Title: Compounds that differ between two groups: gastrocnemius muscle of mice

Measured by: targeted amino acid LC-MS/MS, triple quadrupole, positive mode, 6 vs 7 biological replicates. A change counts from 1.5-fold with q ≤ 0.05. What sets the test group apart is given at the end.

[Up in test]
4-Aminobutyric acid or Proline — 5.2×, 6/6 agree, q=0.0006
2-Aminoadipic acid — 3.5×, 6/6 agree, q=0.0001
Phosphoethanolamine — 3.4×, 6/6 agree, q=8e-08
Glutamic acid — 3.3×, 6/6 agree, q=2e-07
Aspartic acid — 2.1×, 6/6 agree, q=0.0003
Asparagine — 1.8×, 6/6 agree, q=0.004
Cystine — 1.7×, 6/6 agree, q=0.001
Glutamine — 1.7×, 6/6 agree, q=2e-05
Threonine — 1.6×, 6/6 agree, q=0.003
Serine — 1.6×, 6/6 agree, q=0.001
Leucine — 1.6×, 6/6 agree, q=0.0006
Ornithine — 1.5×, 6/6 agree, q=0.0008
Isoleucine — 1.5×, 6/6 agree, q=0.0006

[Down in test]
Anserine — 6.2×, 6/6 agree, q=8e-08
Carnosine — 4.6×, 6/6 agree, q=9e-09

The comparison: muscle insulin receptor and IGF-1 receptor double knockout vs control, both saline-treated. Mice lacking both the insulin receptor and the IGF-1 receptor in skeletal muscle were compared with floxed controls. Both groups received saline vehicle, and free amino acids in gastrocnemius muscle were measured by targeted LC-MS/MS. Loss of both receptors leaves muscle without insulin and IGF-1 signalling and causes marked atrophy with increased protein degradation.

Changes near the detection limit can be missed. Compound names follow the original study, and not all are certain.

Anserine and carnosine drop sharply, while glutamic acid, aspartic acid, 2-aminoadipic acid and phosphoethanolamine rise. Many protein-building amino acids, including leucine and isoleucine, are modestly higher, which fits greater protein breakdown in the atrophying muscle.